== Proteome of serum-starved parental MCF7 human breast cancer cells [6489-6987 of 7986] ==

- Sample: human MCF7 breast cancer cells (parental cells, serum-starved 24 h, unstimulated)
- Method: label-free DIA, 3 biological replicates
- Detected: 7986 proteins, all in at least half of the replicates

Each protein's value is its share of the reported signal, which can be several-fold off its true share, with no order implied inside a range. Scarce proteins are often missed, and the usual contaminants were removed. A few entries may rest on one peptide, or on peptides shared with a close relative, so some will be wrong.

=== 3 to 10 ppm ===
ABCA12 (Glucosylceramide transporter ABCA12); ABCA2 (ATP-binding cassette sub-family A member 2); ABCC5 (ATP-binding cassette sub-family C member 5); ABHD5 (1-acylglycerol-3-phosphate O-acyltransferase ABHD5); ABITRAM (Protein Abitram); ABL1 (Tyrosine-protein kinase ABL1); ABRAXAS1 (BRCA1-A complex subunit Abraxas 1); ACACB (Acetyl-CoA carboxylase 2); ADAT1 (tRNA-specific adenosine deaminase 1); ADCK1 (AarF domain-containing protein kinase 1); ADGRE5 (Adhesion G protein-coupled receptor E5); ADGRL2 (Adhesion G protein-coupled receptor L2); AHDC1 (Transcription factor Gibbin); AMD1 (S-adenosylmethionine decarboxylase proenzyme); ANKIB1 (Ankyrin repeat and IBR domain-containing protein 1).
ANKRD40 (Ankyrin repeat domain-containing protein 40); ANO6 (Anoctamin-6); APLP2 (Amyloid beta precursor like protein 2); ARHGAP18 (Rho GTPase-activating protein 18); ARHGAP19 (Rho GTPase-activating protein 19); ARHGEF17 (Rho guanine nucleotide exchange factor 17); ARL13B (ADP-ribosylation factor-like protein 13B); ARMC5 (Armadillo repeat-containing protein 5); ASXL2 (Putative Polycomb group protein ASXL2); ATF7 (Cyclic AMP-dependent transcription factor ATF-7); ATG4C (Cysteine protease ATG4C); ATN1 (Atrophin-1); ATP13A3 (Polyamine-transporting ATPase 13A3); ATXN7L2 (Ataxin-7-like protein 2); B3GALT6 (Beta-1,3-galactosyltransferase 6).
BCL2L2 (Bcl-2-like protein 2); BEND3 (BEN domain-containing protein 3); BIRC2 (Baculoviral IAP repeat-containing protein 2); BLTP3B (Bridge-like lipid transfer protein family member 3B); C19orf12 (Protein C19orf12); C2orf69 (Mitochondrial protein C2orf69); C5AR2 (C5a anaphylatoxin chemotactic receptor 2); C6orf132 (Uncharacterized protein C6orf132); CABIN1 (Calcineurin-binding protein cabin-1); CABLES1 (CDK5 and ABL1 enzyme substrate 1); CALCOCO1 (Calcium-binding and coiled-coil domain-containing protein 1); CCDC127 (Coiled-coil domain-containing protein 127); CCDC32 (Coiled-coil domain-containing protein 32); CCNT2 (Cyclin-T2); CCNY (Cyclin-Y).
CD164 (Sialomucin core protein 24); CDC26 (Anaphase-promoting complex subunit CDC26); CENPI (Centromere protein I); CENPL (Centromere protein L); CENPN (Centromere protein N); CENPP (Centromere protein P); CENPT (Centromere protein T); CEP350 (Centrosome-associated protein 350); CEP85 (Centrosomal protein of 85 kDa); CHPF2 (Chondroitin sulfate glucuronyltransferase); CISD3 (CDGSH iron-sulfur domain-containing protein 3, mitochondrial); CLK4 (Dual specificity protein kinase CLK4); COX18 (Cytochrome c oxidase assembly protein COX18, mitochondrial); CRB3 (Protein crumbs homolog 3); CRCP (DNA-directed RNA polymerase III subunit RPC9).
CSNK1G3 (Casein kinase I isoform gamma-3); CTNNAL1 (Alpha-catulin); CYTH2 (Cytohesin-2); DEF6 (Differentially expressed in FDCP 6 homolog); DEPTOR (DEP domain-containing mTOR-interacting protein); DGKQ (Diacylglycerol kinase theta); DIS3L2 (DIS3-like exonuclease 2); DMXL1 (DmX-like protein 1); DNAJA4 (DnaJ homolog subfamily A member 4); DROSHA (Ribonuclease 3); DTX3 (Probable E3 ubiquitin-protein ligase DTX3); DXO (Decapping and exoribonuclease protein); DYNC2I1 (Cytoplasmic dynein 2 intermediate chain 1); E2F4 (Transcription factor E2F4); E2F6 (Transcription factor E2F6).
EIF2AK1 (Eukaryotic translation initiation factor 2-alpha kinase 1); EIF4E3 (Eukaryotic translation initiation factor 4E type 3); ELL (RNA polymerase II elongation factor ELL); ENPP1 (Ectonucleotide pyrophosphatase/phosphodiesterase family member 1); EPHA4 (Ephrin type-A receptor 4); ERVK3-1 (Endogenous retrovirus group K3 member 1); FADS1 (Acyl-CoA (8-3)-desaturase); FAM184A (Protein FAM184A); FAM210B (Protein FAM210B, mitochondrial); FAM221A (Protein FAM221A); FAR2 (Fatty acyl-CoA reductase 2); FBXO45 (F-box/SPRY domain-containing protein 1); FBXW11 (F-box/WD repeat-containing protein 11); FOXA2 (Hepatocyte nuclear factor 3-beta); FRMD4A (FERM domain-containing protein 4A).
FRMD6 (FERM domain-containing protein 6); FUNDC1 (FUN14 domain-containing protein 1); GAB1 (GRB2-associated-binding protein 1); GAS2L1 (GAS2-like protein 1); GLB1L2 (Beta-galactosidase-1-like protein 2); GLDC (Glycine dehydrogenase (decarboxylating), mitochondrial); GMNN (Geminin); GPBP1 (Vasculin); GPR180 (Integral membrane protein GPR180); GRPEL2 (GrpE protein homolog 2, mitochondrial); HABP4 (Intracellular hyaluronan-binding protein 4); HASPIN (Serine/threonine-protein kinase haspin); HAUS2 (HAUS augmin-like complex subunit 2); HAUS3 (HAUS augmin-like complex subunit 3); HDAC11 (Histone deacetylase 11).
HDAC7 (Histone deacetylase 7); HSPA12A (Heat shock 70 kDa protein 12A); HYAL2 (Hyaluronidase-2); IFT20 (Intraflagellar transport protein 20 homolog); IFT46 (Intraflagellar transport protein 46 homolog); IFT88 (Intraflagellar transport protein 88 homolog); INCENP (Inner centromere protein); ITGB4 (Integrin beta-4); ITPR2 (Inositol 1,4,5-trisphosphate-gated calcium channel ITPR2); KANSL1 (KAT8 regulatory NSL complex subunit 1); KAT6A (Histone acetyltransferase KAT6A); KDM6A (Lysine-specific demethylase 6A); KIDINS220 (Kinase D-interacting substrate of 220 kDa); KRTCAP2 (Dolichyl-diphosphooligosaccharide--protein glycosyltransferase subunit KCP2); KXD1 (KxDL motif-containing protein 1).
LARP1B (La-related protein 1B); LIPT2 (Octanoyl-[acyl-carrier-protein]:protein N-octanoyltransferase LIPT2, mitochondrial); LRCH3 (DISP complex protein LRCH3); LRIG1 (Leucine-rich repeats and immunoglobulin-like domains protein 1); LSM11 (U7 snRNA-associated Sm-like protein LSm11); LTBP1 (Latent-transforming growth factor beta-binding protein 1); LUZP1 (Leucine zipper protein 1); MACIR (Macrophage immunometabolism regulator); MAGI1 (Membrane-associated guanylate kinase, WW and PDZ domain-containing protein 1); MAPKAP1 (Target of rapamycin complex 2 subunit MAPKAP1); MBP (Myelin basic protein); MED7 (Mediator of RNA polymerase II transcription subunit 7); MINDY1 (Ubiquitin carboxyl-terminal hydrolase MINDY-1); MMS22L (Protein MMS22-like); MRC2 (C-type mannose receptor 2).
MYCNOS (N-cym protein); MYO9A (Unconventional myosin-IXa); N4BP2 (NEDD4-binding protein 2); NEK1 (Serine/threonine-protein kinase Nek1); NEK9 (Serine/threonine-protein kinase Nek9); NFAT5 (Nuclear factor of activated T-cells 5); NFATC2 (Nuclear factor of activated T-cells, cytoplasmic 2); NMNAT3 (Nicotinamide/nicotinic acid mononucleotide adenylyltransferase 3); NMT2 (Glycylpeptide N-tetradecanoyltransferase 2); NR2F2 (COUP transcription factor 2); NRBF2 (Nuclear receptor-binding factor 2); OSBP2 (Oxysterol-binding protein 2); PALM3 (Paralemmin-3); PDK1 ([Pyruvate dehydrogenase (acetyl-transferring)] kinase isozyme 1, mitochondrial); PEDS1 (Plasmanylethanolamine desaturase 1).
PFKFB3 (6-phosphofructo-2-kinase/fructose-2,6-bisphosphatase 3); PHLPP2 (PH domain leucine-rich repeat-containing protein phosphatase 2); PIGX (GPI alpha-1,4-mannosyltransferase I, stabilizing subunit); PIK3CA (Phosphatidylinositol 4,5-bisphosphate 3-kinase catalytic subunit alpha isoform); PLCG2 (1-phosphatidylinositol 4,5-bisphosphate phosphodiesterase gamma-2); PNISR (Arginine/serine-rich protein PNISR); PNPLA4 (Patatin-like phospholipase domain-containing protein 4); POMT2 (Protein O-mannosyl-transferase 2); PPIP5K1 (Inositol hexakisphosphate and diphosphoinositol-pentakisphosphate kinase 1); PPTC7 (Protein phosphatase PTC7 homolog); PRMT9 (Protein arginine N-methyltransferase 9); PSMB9 (Proteasome subunit beta type-9); PTER (N-acetyltaurine hydrolase); PTPRJ (Receptor-type tyrosine-protein phosphatase eta); PYROXD1 (Pyridine nucleotide-disulfide oxidoreductase domain-containing protein 1).
RALGPS2 (Ras-specific guanine nucleotide-releasing factor RalGPS2); RANGRF (Ran guanine nucleotide release factor); RC3H1 (Roquin-1); REPS2 (RalBP1-associated Eps domain-containing protein 2); RFWD3 (E3 ubiquitin-protein ligase RFWD3); RFXANK (DNA-binding protein RFXANK); RNF115 (E3 ubiquitin-protein ligase RNF115); RNF139 (E3 ubiquitin-protein ligase RNF139); RPAP2 (Putative RNA polymerase II subunit B1 CTD phosphatase RPAP2); RRAGA (Ras-related GTP-binding protein A); RSPRY1 (RING finger and SPRY domain-containing protein 1); RXYLT1 (Ribitol-5-phosphate xylosyltransferase 1); SATB2 (DNA-binding protein SATB2); SBF1 (Myotubularin-related protein 5); SENP1 (Sentrin-specific protease 1).
SEPSECS (O-phosphoseryl-tRNA(Sec) selenium transferase); SEPTIN6 (Septin-6); SIDT1 (SID1 transmembrane family member 1); SIK3 (Serine/threonine-protein kinase SIK3); SLC25A17 (Peroxisomal membrane protein PMP34); SLC2A10 (Solute carrier family 2, facilitated glucose transporter member 10); SLC38A9 (Neutral amino acid transporter 9); SLC6A6 (Sodium- and chloride-dependent taurine transporter); SMAD1 (Mothers against decapentaplegic homolog 1); SMPDL3A (Cyclic GMP-AMP phosphodiesterase SMPDL3A); SNTB1 (Beta-1-syntrophin); SNX14 (Sorting nexin-14); SP2 (Transcription factor Sp2); STAT6 (Signal transducer and activator of transcription 6); SUOX (Sulfite oxidase, mitochondrial).
TAF1 (Transcription initiation factor TFIID subunit 1); THAP4 (Peroxynitrite isomerase THAP4); TMEM147 (BOS complex subunit TMEM147); TMEM94 (Transmembrane protein 94); TMLHE (Trimethyllysine dioxygenase, mitochondrial); TNS3 (Tensin-3); TRAF3 (TNF receptor-associated factor 3); TRAF6 (TNF receptor-associated factor 6); TRAPPC8 (Trafficking protein particle complex subunit 8); TRIM32 (E3 ubiquitin-protein ligase TRIM32); TRIM45 (E3 ubiquitin-protein ligase TRIM45); TRPM7 (Transient receptor potential cation channel subfamily M member 7); TSC22D3 (TSC22 domain family protein 3); TUT7 (Terminal uridylyltransferase 7); TYRP1 (5,6-dihydroxyindole-2-carboxylic acid oxidase).
USP1 (Ubiquitin carboxyl-terminal hydrolase 1); VAMP4 (Vesicle-associated membrane protein 4); VPS26C (Vacuolar protein sorting-associated protein 26C); VPS37B (Vacuolar protein sorting-associated protein 37B); WDR89 (WD repeat-containing protein 89); XPA (DNA repair protein complementing XP-A cells); XPO6 (Exportin-6); ZDHHC3 (Palmitoyltransferase ZDHHC3); ZFX (Zinc finger X-chromosomal protein); ZFYVE1 (Zinc finger FYVE domain-containing protein 1); ZMYM1 (Zinc finger MYM-type protein 1); ZNF146 (Zinc finger protein OZF); ZNF219 (Zinc finger protein 219); ZNF276 (Zinc finger protein 276); ZNF48 (Zinc finger protein 48).
ZNF668 (Zinc finger protein 668).

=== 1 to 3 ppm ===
ABCG1 (ATP-binding cassette sub-family G member 1); ACTN3 (Alpha-actinin-3); ADAP1 (Arf-GAP with dual PH domain-containing protein 1); ADAT2 (tRNA-specific adenosine deaminase 2); AFAP1 (Actin filament-associated protein 1); ANKMY2 (Ankyrin repeat and MYND domain-containing protein 2); ANKRD11 (Ankyrin repeat domain-containing protein 11); ANKRD13A (Ankyrin repeat domain-containing protein 13A); AP1S3 (AP-1 complex subunit sigma-3).
AR (Androgen receptor); ARHGAP39 (Rho GTPase-activating protein 39); ARHGEF10L (Rho guanine nucleotide exchange factor 10-like protein); ARHGEF11 (Rho guanine nucleotide exchange factor 11); ARHGEF28 (Rho guanine nucleotide exchange factor 28); B3GLCT (Beta-1,3-glucosyltransferase); B3GNT2 (N-acetyllactosaminide beta-1,3-N-acetylglucosaminyltransferase 2); B4GALT4 (Beta-1,4-galactosyltransferase 4); BAHD1 (Bromo adjacent homology domain-containing 1 protein).
BAIAP2L1 (BAR/IMD domain-containing adapter protein 2-like 1); BAP1 (Ubiquitin carboxyl-terminal hydrolase BAP1); BCAP29 (B-cell receptor-associated protein 29); BCL3 (B-cell lymphoma 3 protein); BCL7A (B-cell CLL/lymphoma 7 protein family member A); BCOR (BCL-6 corepressor); BMPR2 (Bone morphogenetic protein receptor type-2); C1orf43 (Protein C1orf43); CAMK1D (Calcium/calmodulin-dependent protein kinase type 1D).
CAMKK1 (Calcium/calmodulin-dependent protein kinase kinase 1); CDK10 (Cyclin-dependent kinase 10); CDK19 (Cyclin-dependent kinase 19); CEBPZOS (Protein CEBPZOS); CENPA (Histone H3-like centromeric protein A); CEP76 (Centrosomal protein of 76 kDa); CFAP36 (Cilia- and flagella-associated protein 36); CFAP410 (Cilia- and flagella-associated protein 410); CHD7 (Chromodomain-helicase-DNA-binding protein 7).
CHPF (Chondroitin sulfate synthase 2); CLMN (Calmin); CLOCK (Circadian locomoter output cycles protein kaput); CNKSR1 (Connector enhancer of kinase suppressor of ras 1); CRACR2A (EF-hand calcium-binding domain-containing protein 4B); CRIPT (Cysteine-rich PDZ-binding protein); CRTC3 (CREB-regulated transcription coactivator 3); CRYBG1 (Beta/gamma crystallin domain-containing protein 1); CTBS (Di-N-acetylchitobiase).
CTDSP2 (Carboxy-terminal domain RNA polymerase II polypeptide A small phosphatase 2); CUL7 (Cullin-7); DAB2IP (Disabled homolog 2-interacting protein); DBNDD1 (Dysbindin domain-containing protein 1); DCAF10 (DDB1- and CUL4-associated factor 10); DCAF12 (DDB1- and CUL4-associated factor 12); DCAF16 (DDB1- and CUL4-associated factor 16); DCAF6 (DDB1- and CUL4-associated factor 6); DCLRE1B (5' exonuclease Apollo).
DCUN1D3 (DCN1-like protein 3); DCUN1D4 (DCN1-like protein 4); DEGS1 (Sphingolipid delta(4)-desaturase DES1); DFFB (DNA fragmentation factor subunit beta); DHRSX (Polyprenol dehydrogenase); DNA2 (DNA replication ATP-dependent helicase/nuclease DNA2); DNAAF3 (Dynein axonemal assembly factor 3); DPY19L3 (Protein C-mannosyl-transferase DPY19L3); DUSP14 (Dual specificity protein phosphatase 14).
DYNC2LI1 (Cytoplasmic dynein 2 light intermediate chain 1); EFR3A (Protein EFR3 homolog A); EML1 (Echinoderm microtubule-associated protein-like 1); ENTR1 (Endosome-associated-trafficking regulator 1); ERCC8 (DNA excision repair protein ERCC-8); FAAP100 (Fanconi anemia core complex-associated protein 100); FAM111A (Serine protease FAM111A); FAM114A1 (Protein NOXP20); FAM118B (Protein FAM118B).
FAM168B (Myelin-associated neurite-outgrowth inhibitor); FAM241A (Uncharacterized protein FAM241A); FAM50B (Protein FAM50B); FBXO6 (F-box only protein 6); FBXW2 (F-box/WD repeat-containing protein 2); FIG4 (Polyphosphoinositide phosphatase); FLYWCH1 (FLYWCH-type zinc finger-containing protein 1); FMN1 (Formin-1); FOXJ2 (Forkhead box protein J2).
FZR1 (Fizzy-related protein homolog); GABARAP (Gamma-aminobutyric acid receptor-associated protein); GABPB1 (GA-binding protein subunit beta-1); GATA4 (Transcription factor GATA-4); GDPD1 (Lysophospholipase D GDPD1); GDPGP1 (GDP-D-glucose phosphorylase 1); GIGYF1 (GRB10-interacting GYF protein 1); GLCCI1 (Glucocorticoid-induced transcript 1 protein); GPAM (Glycerol-3-phosphate acyltransferase 1, mitochondrial).
GPAT4 (Glycerol-3-phosphate acyltransferase 4); GPRC5A (Retinoic acid-induced protein 3); GRAMD4 (GRAM domain-containing protein 4); GRB7 (Growth factor receptor-bound protein 7); GTSE1 (G2 and S phase-expressed protein 1); GZF1 (GDNF-inducible zinc finger protein 1); HAUS7 (HAUS augmin-like complex subunit 7); HDAC4 (Histone deacetylase 4); HECTD4 (Probable E3 ubiquitin-protein ligase HECTD4).
HECW2 (E3 ubiquitin-protein ligase HECW2); HLA-E (HLA class I histocompatibility antigen, alpha chain E); HOMER3 (Homer protein homolog 3); HSD17B11 (Estradiol 17-beta-dehydrogenase 11); HYCC2 (Hyccin 2); IGSF6 (Immunoglobulin superfamily member 6); ING1 (Inhibitor of growth protein 1); INPP4A (Inositol polyphosphate-4-phosphatase type I A); IP6K1 (Inositol hexakisphosphate kinase 1).
IQSEC2 (IQ motif and SEC7 domain-containing protein 2); IRF5 (Interferon regulatory factor 5); IRF7 (Interferon regulatory factor 7); ISG20 (Interferon-stimulated gene 20 kDa protein); ITGAM (Integrin alpha-M); JMJD7 (Bifunctional peptidase and (3S)-lysyl hydroxylase JMJD7); JPH1 (Junctophilin-1); KCMF1 (E3 ubiquitin-protein ligase KCMF1); KDM8 (Bifunctional peptidase and arginyl-hydroxylase JMJD5).
KIAA1671 (Uncharacterized protein KIAA1671); KIF15 (Kinesin-like protein KIF15); KIF16B (Kinesin-like protein KIF16B); KIF1A (Kinesin-like protein KIF1A); KIF5C (Kinesin heavy chain isoform 5C); KRIT1 (Krev interaction trapped protein 1); LAMC1 (Laminin subunit gamma-1); LDLRAP1 (Low density lipoprotein receptor adapter protein 1); LIAT1 (Protein LIAT1).
LIN37 (Protein lin-37 homolog); LMO7 (LIM domain only protein 7); LPGAT1 (Acyl-CoA:lysophosphatidylglycerol acyltransferase 1); LRCH4 (Leucine-rich repeat and calponin homology domain-containing protein 4); LTBR (Tumor necrosis factor receptor superfamily member 3); MAFG (Transcription factor MafG); MANEAL (Glycoprotein endo-alpha-1,2-mannosidase-like protein); MAP3K5 (Mitogen-activated protein kinase kinase kinase 5); MAPK7 (Mitogen-activated protein kinase 7).
MAPRE2 (Microtubule-associated protein RP/EB family member 2); MBOAT1 (Membrane-bound glycerophospholipid O-acyltransferase 1); MDK (Midkine); MEGF9 (Multiple epidermal growth factor-like domains protein 9); MFSD6 (Major facilitator superfamily domain-containing protein 6); MNX1 (Motor neuron and pancreas homeobox protein 1); MRM2 (rRNA methyltransferase 2, mitochondrial); MRTFA (Myocardin-related transcription factor A); MT-CO3 (Cytochrome c oxidase subunit 3).
MTF2 (Metal-response element-binding transcription factor 2); MTG2 (Mitochondrial ribosome-associated GTPase 2); NACC2 (Nucleus accumbens-associated protein 2); NCOA7 (Nuclear receptor coactivator 7); NDRG2 (Protein NDRG2); NDRG4 (Protein NDRG4); NEMP1 (Nuclear envelope integral membrane protein 1); NEURL4 (Neuralized-like protein 4); NFIA (Nuclear factor 1 A-type).
NOMO2 (BOS complex subunit NOMO2); NPRL2 (GATOR1 complex protein NPRL2); OSBPL6 (Oxysterol-binding protein-related protein 6); OSCP1 (Protein OSCP1); OVOL2 (Transcription factor Ovo-like 2); P3H4 (Endoplasmic reticulum protein SC65); PAFAH2 (Platelet-activating factor acetylhydrolase 2, cytoplasmic); PAK1 (Serine/threonine-protein kinase PAK 1); PARP9 (Protein mono-ADP-ribosyltransferase PARP9).
PASK (PAS domain-containing serine/threonine-protein kinase); PAX1/PAX9 (Paired box protein Pax-1); PBX3 (Pre-B-cell leukemia transcription factor 3); PCNX3 (Pecanex-like protein 3); PEX11G (Peroxisomal membrane protein 11C); PEX7 (Peroxisomal targeting signal 2 receptor); PHKA1 (Phosphorylase b kinase regulatory subunit alpha, skeletal muscle isoform); PIGM (GPI alpha-1,4-mannosyltransferase I, catalytic subunit); PJA2 (E3 ubiquitin-protein ligase Praja-2).
PLXND1 (Plexin-D1); POLI (DNA polymerase iota); POT1 (Protection of telomeres protein 1); PPFIBP2 (Liprin-beta-2); PPP1R16A (Protein phosphatase 1 regulatory subunit 16A); PPP1R18 (Phostensin); PPP2R3A (Serine/threonine-protein phosphatase 2A regulatory subunit B'' subunit alpha); PRKCQ (Protein kinase C theta type); PRKCZ (Protein kinase C zeta type).
PROKR2 (Prokineticin receptor 2); PSRC1 (Proline/serine-rich coiled-coil protein 1); PUS10 (tRNA pseudouridine synthase Pus10); PYGL (Glycogen phosphorylase, liver form); R3HCC1L (Coiled-coil domain-containing protein R3HCC1L); RAB9B (Ras-related protein Rab-9B); REV3L (DNA polymerase zeta catalytic subunit); RILPL1 (RILP-like protein 1); RMDN2 (Regulator of microtubule dynamics protein 2).
RNF10 (E3 ubiquitin-protein ligase RNF10); RNF121 (E3 ubiquitin ligase RNF121); RNFT1 (E3 ubiquitin-protein ligase RNFT1); ROR2 (Tyrosine-protein kinase transmembrane receptor ROR2); RPL37 (Large ribosomal subunit protein eL37); RPUSD4 (Pseudouridylate synthase RPUSD4, mitochondrial); RTEL1 (Regulator of telomere elongation helicase 1); SCAPER (S phase cyclin A-associated protein in the endoplasmic reticulum); SDC1 (Syndecan-1).
SDHAF4 (Succinate dehydrogenase assembly factor 4, mitochondrial); SDK1 (Protein sidekick-1); SEMA4D (Semaphorin-4D); SENP7 (Sentrin-specific protease 7); SERINC3 (Serine incorporator 3); SERPINB8 (Serpin B8); SESN2 (Sestrin-2); SETD1B (Histone-lysine N-methyltransferase SETD1B); SETD2 (Histone-lysine N-methyltransferase SETD2).
SETD6 (N-lysine methyltransferase SETD6); SFXN5 (Sideroflexin-5); SGMS1 (Phosphatidylcholine:ceramide cholinephosphotransferase 1); SGSM3 (Small G protein signaling modulator 3); SHPRH (E3 ubiquitin-protein ligase SHPRH); SIN3B (Paired amphipathic helix protein Sin3b); SIRT7 (NAD-dependent protein deacetylase sirtuin-7); SLC15A4 (Solute carrier family 15 member 4); SLC22A5 (Organic cation/carnitine transporter 2).
SLC25A36 (Solute carrier family 25 member 36); SLC25A44 (Solute carrier family 25 member 44); SLC25A46 (Mitochondrial outer membrane protein SLC25A46); SLC35F2 (Solute carrier family 35 member F2); SLC41A3 (Solute carrier family 41 member 3); SLC46A1 (Proton-coupled folate transporter); SMIM14 (Small integral membrane protein 14); SNAPC1 (snRNA-activating protein complex subunit 1); SNX13 (Sorting nexin-13).
SNX16 (Sorting nexin-16); SRSF8 (Serine/arginine-rich splicing factor 8); SSH1 (Protein phosphatase Slingshot homolog 1); ST7 (Suppressor of tumorigenicity 7 protein); STARD3NL (STARD3 N-terminal-like protein); STC2 (Stanniocalcin-2); STK35 (Serine/threonine-protein kinase 35); SULF2 (Extracellular sulfatase Sulf-2); SUPT3H (Transcription initiation protein SPT3 homolog).
TAF1C (TATA box-binding protein-associated factor RNA polymerase I subunit C); TANC1 (Protein TANC1); TAPT1 (Transmembrane anterior posterior transformation protein 1 homolog); TBC1D16 (TBC1 domain family member 16); TCAF2 (TRPM8 channel-associated factor 2); TEDC1 (Tubulin epsilon and delta complex protein 1); TEX261 (Protein TEX261); TIFA (TRAF-interacting protein with FHA domain-containing protein A); TMEM134 (Transmembrane protein 134).
TMEM161A (Transmembrane protein 161A); TMEM184A (Transmembrane protein 184A); TOP3A (DNA topoisomerase 3-alpha); TRAF4 (TNF receptor-associated factor 4); TRIM41 (E3 ubiquitin-protein ligase TRIM41); TTN (Titin); TTYH3 (Protein tweety homolog 3); TUFT1 (Tuftelin); TYW1 (S-adenosyl-L-methionine-dependent tRNA 4-demethylwyosine synthase TYW1).
ULK1 (Serine/threonine-protein kinase ULK1); USP33 (Ubiquitin carboxyl-terminal hydrolase 33); VCPKMT (Protein N-lysine methyltransferase METTL21D); WDR76 (WD repeat-containing protein 76); WIPI1 (WD repeat domain phosphoinositide-interacting protein 1); WWC1 (Protein KIBRA); YAE1 (Protein YAE1 homolog); ZBTB14 (Zinc finger and BTB domain-containing protein 14); ZBTB33 (Transcriptional regulator Kaiso).
ZBTB40 (Zinc finger and BTB domain-containing protein 40); ZDHHC21 (Palmitoyltransferase ZDHHC21); ZFAND5 (AN1-type zinc finger protein 5); ZFHX3 (Zinc finger homeobox protein 3); ZFP1 (Zinc finger protein 1 homolog); ZFP62 (Zinc finger protein 62 homolog); ZNF106 (Zinc finger protein 106); ZNF131 (Zinc finger protein 131); ZNF277 (Zinc finger protein 277).
ZNF451 (E3 SUMO-protein ligase ZNF451); ZNF8 (Zinc finger protein 8); ZZZ3 (ZZ-type zinc finger-containing protein 3).